elongation factor 2 family protein (TGGT1_286080), Toxoplasma gondii

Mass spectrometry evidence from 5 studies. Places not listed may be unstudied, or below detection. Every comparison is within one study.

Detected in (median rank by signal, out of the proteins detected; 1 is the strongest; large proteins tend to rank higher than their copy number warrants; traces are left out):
tachyzoites — no. 510 of 4400 (3 studies, 420 to 520)
cultured cells — no. 500 of 2600 (1 study)

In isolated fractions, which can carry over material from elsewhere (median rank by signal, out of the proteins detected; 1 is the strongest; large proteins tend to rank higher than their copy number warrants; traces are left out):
tachyzoites, cytoskeleton — no. 180 of 980 (1 study)